# Equus caballus ACOT13 Acyl-CoA thioesterase 13

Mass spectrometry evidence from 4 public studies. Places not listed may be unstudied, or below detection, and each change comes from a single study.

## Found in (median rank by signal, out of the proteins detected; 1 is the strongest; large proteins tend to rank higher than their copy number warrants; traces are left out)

- left ventricle — no. 320 of 3600 (2 studies, 160 to 480)
- right atrium — no. 370 of 3900 (2 studies, 240 to 490)
- right ventricle — no. 440 of 4600 (1 study)
- left atrium — no. 400 of 3100 (3 studies, 220 to 500)
- superficial digital flexor tendon — no. 2600 of 4600 (1 study)

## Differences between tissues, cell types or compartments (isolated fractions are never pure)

- Equus caballus | deep digital flexor tendon vs common digital extensor tendon | 1.5x lower (n=19)